PF3D7_0815600 – Eukaryotic translation initiation factor 3 subunit G, Plasmodium falciparum

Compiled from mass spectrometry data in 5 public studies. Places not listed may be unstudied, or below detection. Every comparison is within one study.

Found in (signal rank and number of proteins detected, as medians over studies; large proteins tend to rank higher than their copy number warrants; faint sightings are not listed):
cultured cells; no. 300 of 3800 (2 studies, 200 to 410)
asexual blood stage (Plasmodium falciparum with Homo sapiens); no. 480 of 5900 (1 study)
gametocytes; no. 460 of 4300 (1 study)
cultured cells (Plasmodium falciparum with Homo sapiens); no. 400 of 2500 (1 study)
stage V gametocytes; no. 940 of 2300 (1 study)